## Gallus gallus long-chain-fatty-acid--CoA ligase (ACSL3)

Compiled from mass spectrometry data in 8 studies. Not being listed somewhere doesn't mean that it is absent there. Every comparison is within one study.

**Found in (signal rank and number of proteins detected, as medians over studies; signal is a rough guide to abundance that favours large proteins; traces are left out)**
• liver — #480 of 5300 (1 study)
• brain — #1600 of 6300 (1 study)
• chondrogenic micromass culture — #2000 of 5900 (1 study)
• DT40 cells — #2100 of 5100 (2 studies, 2000 to 2300)
• bursa of Fabricius (Gallus gallus with Reticuloendotheliosis virus) — #2300 of 5600 (1 study)
• midbrain — #2600 of 5800 (1 study)

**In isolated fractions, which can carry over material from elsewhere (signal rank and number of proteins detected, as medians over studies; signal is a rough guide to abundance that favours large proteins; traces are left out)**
• DT40 cells, chromatin — #1200 of 5700 (1 study)

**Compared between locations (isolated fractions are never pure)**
• migrasomes (collagen) vs cell body — Gallus gallus embryo cells — 2.4x higher (n=3)